Ptprj – protein-tyrosine-phosphatase, Rattus norvegicus

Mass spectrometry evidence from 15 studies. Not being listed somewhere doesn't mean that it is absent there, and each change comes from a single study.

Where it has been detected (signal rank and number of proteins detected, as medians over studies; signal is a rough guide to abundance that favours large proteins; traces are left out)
* blood	no. 370 of 1400 (1 study)
* frontal cortex	no. 1200 of 6700 (1 study)
* medial prefrontal cortex	no. 2100 of 4500 (1 study)
* oligodendrocyte precursor cells	no. 2000 of 3400 (1 study)
* kidney tubules	no. 2800 of 5900 (1 study)
* NR8383 cells	no. 3000 of 6000 (1 study)
* hippocampus	no. 3400 of 6800 (4 studies, 2300 to 6600)
* neurointermediate lobe of pituitary	no. 3600 of 7400 (2 studies, 3100 to 4100)
* INS-1 cells	no. 3300 of 5000 (1 study)
* glomerulus	no. 3800 of 6200 (1 study)
* INS-1E cells	no. 5600 of 10000 (1 study)

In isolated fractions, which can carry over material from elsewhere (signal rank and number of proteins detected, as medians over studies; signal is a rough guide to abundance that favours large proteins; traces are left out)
* cortical neurons, cell surface	no. 72 of 830 (1 study)
* frontal cortex, synaptosomes	no. 770 of 6700 (1 study)

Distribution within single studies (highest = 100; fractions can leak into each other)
* fractions of INS-1E cells: nucleus 100, membranes 55, whole 45, cytoplasm 10

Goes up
* 3 h after oleic acid vs before treatment [lung tissue of rats]: 1.7x (n=3)

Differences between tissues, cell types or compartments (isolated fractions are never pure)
* cytoplasm vs total lysate [Rattus norvegicus INS-1E cells]: 6.6x lower (n=3)
* nucleus vs total lysate [Rattus norvegicus INS-1E cells]: 2x higher (n=3)
* tubules vs glomeruli, after ex vivo perifusion [Rattus norvegicus]: 2.4x higher (n=3)